Title: DYNC1I2 (Cytoplasmic dynein 1 intermediate chain 2), Equus caballus

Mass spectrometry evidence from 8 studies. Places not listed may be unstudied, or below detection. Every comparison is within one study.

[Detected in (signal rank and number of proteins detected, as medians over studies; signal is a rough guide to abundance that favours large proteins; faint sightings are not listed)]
  myofibroblasts	#580 of 3200 (1 study)
  uterine fluid	#210 of 360 (1 study)
  right ventricle	#900 of 4600 (1 study)
  left atrium	#970 of 3100 (3 studies, 890 to 1900)
  dental pulp	#580 of 880 (1 study)
  right atrium	#1300 of 3900 (2 studies, 800 to 1800)
  left ventricle	#1300 of 3600 (2 studies, 860 to 1800)
  endometrium	#1100 of 2000 (1 study)
  superficial digital flexor tendon	#2600 of 4600 (1 study)
  common digital extensor tendon	#2600 of 3800 (1 study)
  deep digital flexor tendon	#2600 of 3900 (1 study)